**Proteins in decellularized pig heart extracellular matrix from one region of one donor heart (rows 1–263 of 527)**

Pig heart tissue was decellularized to strip away cells and leave the extracellular matrix, which is then processed into a hydrogel for growing engineered human cardiac tissue. This sample comes from one site of one donor heart, one of several sites and donors compared to gauge batch-to-batch variation in matrix composition.

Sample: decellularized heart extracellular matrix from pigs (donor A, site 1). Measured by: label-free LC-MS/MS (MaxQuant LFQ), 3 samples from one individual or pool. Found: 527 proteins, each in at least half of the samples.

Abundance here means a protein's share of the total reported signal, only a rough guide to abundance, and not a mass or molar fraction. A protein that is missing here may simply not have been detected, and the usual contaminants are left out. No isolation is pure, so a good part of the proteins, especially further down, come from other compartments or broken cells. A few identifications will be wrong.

COL6A3 (Uncharacterized protein): 5.4%; FGA (Fibrinogen alpha chain): 5.2%; FGB (Fibrinogen beta chain): 5%; FBN1 (Fibrillin-1): 4.1%; FGG (Fibrinogen C-terminal domain-containing protein): 4%; COL6A1 (Uncharacterized protein): 3.2%; PYGB (Alpha-1,4 glucan phosphorylase): 3.2%; COL6A2 (Collagen type VI alpha 2 chain): 3.1%; HSPG2 (Uncharacterized protein): 1.7%; COL4A2 (Collagen IV NC1 domain-containing protein): 1.5%; DES (Desmin): 1.3%; MYBPC3 (Uncharacterized protein): 1.2%; LUM (Lumican): 1.2%; FN1 (Fibronectin): 1.1%; PDLIM5 (Uncharacterized protein): 1.1%; COL4A1 (Collagen IV NC1 domain-containing protein): 1%; ACTA1 (Actin, alpha skeletal muscle): 1%; COL6A6 (Uncharacterized protein): 1%; HSPB1 (Heat shock protein beta-1): 1%; COL1A1 (Uncharacterized protein): 0.82%; MYH7 (Myosin-7): 0.81%.
LDB3 (Uncharacterized protein): 0.81%; DSP (SH3 domain-containing protein): 0.78%; TGM2 (TGc domain-containing protein): 0.76%; LAMC1 (Uncharacterized protein): 0.71%; FHL2 (Uncharacterized protein): 0.71%; LOC100158003 (Tubulin alpha chain): 0.68%; HSPB6 (SHSP domain-containing protein): 0.67%; A0A286ZV66 (Ig-like domain-containing protein): 0.65%; CSRP3 (Uncharacterized protein): 0.64%; POSTN (Uncharacterized protein): 0.64%; LAMB2 (Laminin subunit beta-2): 0.63%; TGFBI (Transforming growth factor-beta-induced protein ig-h3): 0.62%; TNNT2 (Uncharacterized protein): 0.57%; SPTAN1 (Uncharacterized protein): 0.55%; TNNI3 (Cardiac troponin I): 0.54%; EEF1A2 (Elongation factor 1-alpha): 0.53%; FLNC (Uncharacterized protein): 0.5%; LAMA2 (Uncharacterized protein): 0.48%; CTNNB1 (Uncharacterized protein): 0.47%; SORBS2 (Sorbin and SH3 domain-containing protein 2): 0.47%; TUBB (Tubulin beta chain): 0.46%.
PKP2 (Uncharacterized protein): 0.46%; PLEC (Uncharacterized protein): 0.46%; CTNNA3 (Uncharacterized protein): 0.45%; MYOZ2 (Calsarcin 1): 0.44%; PLG (Plasminogen): 0.42%; ELN (Elastin): 0.4%; PDLIM1 (Uncharacterized protein): 0.39%; GYG1 (Uncharacterized protein): 0.39%; NID2 (Uncharacterized protein): 0.39%; NID1 (Uncharacterized protein): 0.37%; AHNAK (Uncharacterized protein): 0.37%; FBLN5 (Fibulin-5): 0.37%; DMD (Dystrophin): 0.36%; ACTN2 (Alpha-actinin-2 isoform 1): 0.36%; FRY (Uncharacterized protein): 0.36%; COL6A5 (Uncharacterized protein): 0.36%; NEBL (SH3 domain-containing protein): 0.35%; TLN2 (Uncharacterized protein): 0.34%; EMILIN2 (Uncharacterized protein): 0.33%; VCL (Vinculin): 0.33%; MFAP4 (Fibrinogen C-terminal domain-containing protein): 0.3%.
SORBS1 (Uncharacterized protein): 0.3%; MYL3 (Uncharacterized protein): 0.3%; ABLIM1 (Uncharacterized protein): 0.3%; TUBA4A (Tubulin alpha chain): 0.3%; OBSCN (Uncharacterized protein): 0.3%; DPYSL2 (Dihydropyrimidinase-related protein 2): 0.28%; EMILIN1 (C1q domain-containing protein): 0.27%; A0A287BNL5 (Uncharacterized protein): 0.27%; PYGM (Alpha-1,4 glucan phosphorylase): 0.26%; HBB (Hemoglobin subunit beta): 0.26%; COL18A1 (LAM_G_DOMAIN domain-containing protein): 0.26%; COL14A1 (Uncharacterized protein): 0.26%; HOMER1 (WH1 domain-containing protein): 0.25%; PDCD6IP (BRO1 domain-containing protein): 0.24%; A0A286ZIE2 (Uncharacterized protein): 0.24%; FBN2 (Uncharacterized protein): 0.24%; PURA (Purine rich element binding protein A): 0.24%; PCBP1 (Uncharacterized protein): 0.24%; MYOM1 (Uncharacterized protein): 0.23%; UPF1 (Uncharacterized protein): 0.22%; THBS4 (Uncharacterized protein): 0.22%.
TNXB (Uncharacterized protein): 0.22%; GYS1 (Glycogen [starch] synthase): 0.21%; CRYAB (Alpha-crystallin B chain): 0.21%; PRELP (Prolargin): 0.21%; HNRNPK (Heterogeneous nuclear ribonucleoprotein K): 0.21%; C3 (Complement C3): 0.21%; DPYSL3 (Amidohydro-rel domain-containing protein): 0.2%; HRG (Uncharacterized protein): 0.2%; ITIH2 (Inter-alpha-trypsin inhibitor heavy chain H2): 0.2%; KHSRP (Uncharacterized protein): 0.19%; EWSR1 (Uncharacterized protein): 0.19%; ECM1 (Uncharacterized protein): 0.18%; A0A287A0X6 (Laminin G domain-containing protein): 0.18%; Jup (Junction plakoglobin): 0.18%; LAMA4 (Uncharacterized protein): 0.18%; LTBP4 (Uncharacterized protein): 0.18%; EEF1A1 (Elongation factor 1-alpha): 0.18%; FUS (Uncharacterized protein): 0.17%; SYNM (IF rod domain-containing protein): 0.17%; TINAG (SMB domain-containing protein): 0.17%, seen in 2 of 3; PABPC4 (Polyadenylate-binding protein): 0.17%.
PDCD5 (Uncharacterized protein): 0.17%; OTUB1 (Ubiquitin thioesterase): 0.17%; OLA1 (Obg-like ATPase 1): 0.17%; CDH2 (Cadherin-2): 0.17%; ITIH4 (Inter-alpha-trypsin inhibitor heavy chain H4): 0.16%; SPTBN1 (Spectrin beta chain): 0.16%; ATP2A2 (Sarcoplasmic/endoplasmic reticulum calcium ATPase 2): 0.16%; BZW2 (W2 domain-containing protein): 0.16%; RAD23B (UV excision repair protein RAD23): 0.16%; CHCHD2 (Coiled-coil-helix-coiled-coil-helix domain-containing protein 2): 0.16%; CAMK2D (Calcium/calmodulin-dependent protein kinase type II subunit delta): 0.15%; ITIH1 (Inter-alpha-trypsin inhibitor heavy chain H1): 0.15%; TCP1 (CCT-alpha): 0.14%; TNS1 (Uncharacterized protein): 0.14%; CAST (Calpastatin): 0.14%; SEPTIN2 (Septin-2): 0.14%; SYNPO2L (PDZ domain-containing protein): 0.14%; EMILIN3 (EMI domain-containing protein): 0.14%; COL15A1 (Uncharacterized protein): 0.14%; FBLN2 (Uncharacterized protein): 0.14%; A0A5G2QM05 (Ig-like domain-containing protein): 0.13%.
SUCLA2 (Succinate--CoA ligase [ADP-forming] subunit beta, mitochondrial): 0.13%; FHL1 (Uncharacterized protein): 0.13%; PPM1E (Protein phosphatase 1E): 0.13%; ITIH3 (Uncharacterized protein): 0.13%; HSD17B10 (Uncharacterized protein): 0.13%; ISOC2 (Uncharacterized protein): 0.13%; LAMB1 (Uncharacterized protein): 0.13%; EFEMP1 (Uncharacterized protein): 0.12%; TLN1 (Uncharacterized protein): 0.12%; CRIP2 (Uncharacterized protein): 0.12%; PICALM (ENTH domain-containing protein): 0.12%; ANXA7 (Annexin): 0.12%; NT5C1A (Uncharacterized protein): 0.12%; PGAM1 (Phosphoglycerate mutase): 0.12%; HSPA4 (Heat shock 70 kDa protein 4): 0.12%; PCBP2 (Uncharacterized protein): 0.12%; GSN (Gelsolin): 0.12%; CTNNA1 (Uncharacterized protein): 0.11%; CCT4 (T-complex protein 1 subunit delta): 0.11%; SMYD1 (Uncharacterized protein): 0.11%; ALB (Albumin): 0.11%.
HSPA1B/HSPA1A (Heat shock 70 kDa protein 1B): 0.11%; MYH13 (Uncharacterized protein): 0.1%; MLIP (Uncharacterized protein): 0.1%; DCN (Decorin): 0.1%; HNRNPD (Uncharacterized protein): 0.1%; LMO7 (Uncharacterized protein): 0.099%; TUBB4B (Tubulin beta chain): 0.099%; VTN (Vitronectin): 0.099%; SEPTIN7 (Septin-7): 0.099%; EPB41L3 (FERM domain-containing protein): 0.099%; MYOM2 (Uncharacterized protein): 0.099%; GAPDH (Glyceraldehyde-3-phosphate dehydrogenase): 0.099%; FGD4 (Dynamin-1-like protein): 0.099%; BAG3 (BAG domain-containing protein): 0.098%; HSP90AA1 (Heat shock protein HSP 90-alpha): 0.097%; CKM (Creatine kinase M-type): 0.097%; MYOT (Uncharacterized protein): 0.097%; APOA1 (Apolipoprotein A-I): 0.096%; HNRNPH1 (Uncharacterized protein): 0.095%; EEF2 (Tr-type G domain-containing protein): 0.095%; TAGLN (Transgelin): 0.095%.
HSPA8 (Uncharacterized protein): 0.094%; AGL (4-alpha-glucanotransferase): 0.091%; TPM3 (Tropomyosin alpha-3 chain): 0.09%; PPP1R7 (Uncharacterized protein): 0.09%; ATP5F1A (ATP synthase F(1) complex subunit alpha, mitochondrial): 0.087%; MATN2 (Uncharacterized protein): 0.086%; CYCS (Cytochrome c): 0.085%; USP9X (USP domain-containing protein): 0.084%; MDH2 (Malate dehydrogenase, mitochondrial): 0.083%; BGN (Biglycan): 0.083%; MYH10 (Myosin motor domain-containing protein): 0.082%; TUBA1A (Tubulin alpha-1A chain): 0.082%; ST13 (TPR_REGION domain-containing protein): 0.08%; ITIH5 (Uncharacterized protein): 0.079%; MFAP2 (ShKT domain-containing protein): 0.079%; SERPINB2 (SERPIN domain-containing protein): 0.078%; FUBP1 (Uncharacterized protein): 0.077%; DDX6 (RNA helicase): 0.077%; SUGT1 (Uncharacterized protein): 0.076%; FLNA (Uncharacterized protein): 0.075%; IDH2 (Isocitrate dehydrogenase [NADP], mitochondrial): 0.075%.
CFH (Uncharacterized protein): 0.073%; ARHGDIA (Uncharacterized protein): 0.073%; PPP1R14C (Protein phosphatase 1 regulatory subunit 14C): 0.072%; ACTB (Actin, cytoplasmic 1): 0.071%; CAVIN1 (Uncharacterized protein): 0.07%; NSFL1C (NSFL1 cofactor p47): 0.07%; CILP (Cartilage intermediate layer protein 1): 0.069%; HNRNPAB (Heterogeneous nuclear ribonucleoprotein A/B isoform b): 0.069%; CCT3 (T-complex protein 1 subunit gamma): 0.068%; IDH3G (Isocitrate dehydrogenase [NAD] subunit gamma, mitochondrial): 0.068%; APOE (Apolipoprotein E): 0.067%; ANXA11 (Annexin): 0.067%; PDLIM4 (PDZ domain-containing protein): 0.066%; DSG2 (Uncharacterized protein): 0.066%; HNRNPU (Heterogeneous nuclear ribonucleoprotein U): 0.066%; FBLN1 (Fibulin-1): 0.065%; SERPINF2 (SERPIN domain-containing protein): 0.065%; HNRNPA3 (Heterogeneous nuclear ribonucleoprotein A3 isoform a): 0.065%; TOLLIP (CUE domain-containing protein): 0.065%; COQ9 (Ubiquinone biosynthesis protein): 0.063%; ANK3 (Uncharacterized protein): 0.063%.
NDRG4 (Uncharacterized protein): 0.063%; KPNA1 (Importin subunit alpha): 0.063%; SH3GL1 (BAR domain-containing protein): 0.063%; HNRNPA2B1 (Heterogeneous nuclear ribonucleoproteins A2/B1): 0.063%; QSOX1 (Sulfhydryl oxidase): 0.062%; TINAGL1 (SMB domain-containing protein): 0.062%; MYPN (Myopalladin isoform a): 0.06%; CDK5RAP1 (Uncharacterized protein): 0.06%; EZR (FERM domain-containing protein): 0.06%; SYNPO (Uncharacterized protein): 0.059%; PLIN4 (Uncharacterized protein): 0.058%; LPP (Uncharacterized protein): 0.058%; RYR2 (Uncharacterized protein): 0.057%; SPAG8 (HIT domain-containing protein): 0.057%; CNN1 (Calponin-1): 0.057%; NRAP (LIM zinc-binding domain-containing protein): 0.057%; VCAN (Uncharacterized protein): 0.057%; MAP4 (Microtubule-associated protein): 0.056%; DYNC1H1 (Uncharacterized protein): 0.056%; TAGLN2 (Transgelin): 0.056%; SYNCRIP (Uncharacterized protein): 0.056%.
EHD1 (Uncharacterized protein): 0.055%; SPTB (Spectrin beta chain): 0.054%; DDX17 (RNA helicase): 0.054%; HBA (Hemoglobin subunit alpha): 0.054%; SYNPO2 (PDZ domain-containing protein): 0.054%; CPT1B (Carnitine O-palmitoyltransferase 1, muscle isoform): 0.054%; ENAH (WH1 domain-containing protein): 0.054%; GOT2 (Aspartate aminotransferase, mitochondrial): 0.053%; GPX3 (Glutathione peroxidase): 0.053%; TFG (PB1 domain-containing protein): 0.053%; DNAJA2 (Uncharacterized protein): 0.053%; PFKM (ATP-dependent 6-phosphofructokinase, muscle type): 0.052%; RAN (GTP-binding nuclear protein Ran): 0.052%; LTBP2 (Latent-transforming growth factor beta-binding protein 2): 0.05%; MFAP5 (Uncharacterized protein): 0.05%; CCDC141 (Ig-like domain-containing protein): 0.05%; ECH1 (Uncharacterized protein): 0.049%; SFPQ (Splicing factor, proline-and glutamine-rich isoform X3): 0.049%; TCAP (Telethonin): 0.049%; F1RN91 (Myosin_tail_1 domain-containing protein): 0.048%; AGRN (Agrin): 0.048%.
APOA4 (Apolipoprotein A-IV): 0.047%; LGALS1 (Galectin-1): 0.047%; CRK (14_3_3 domain-containing protein): 0.047%; RSU1 (Ras suppressor protein 1 isoform 1): 0.047%; DSC2 (Uncharacterized protein): 0.047%; NACA (NAC-A/B domain-containing protein): 0.047%; RPSA (Small ribosomal subunit protein uS2): 0.047%; MYH11 (Myosin-11): 0.046%; EIF4B (Eukaryotic translation initiation factor 4B): 0.046%; SLC25A4 (Uncharacterized protein): 0.046%; EIF4H (Eukaryotic translation initiation factor 4H): 0.046%.

Values are percentage shares of total protein signal, not absolute amounts. Collagen VI chains, fibrillin-1, basement-membrane components (collagen IV, perlecan, laminins) and fibronectin rank high, as expected for a cardiac matrix. Fibrinogen chains are also prominent and plasminogen is present at a much lower level, likely residual blood plasma protein bound to the matrix. Cardiomyocyte proteins such as glycogen phosphorylase, desmin, cardiac myosin, troponins and other sarcomeric and desmosomal proteins are abundant and outrank several matrix proteins, so the preparation is not pure matrix and some cardiomyocyte material survives decellularization.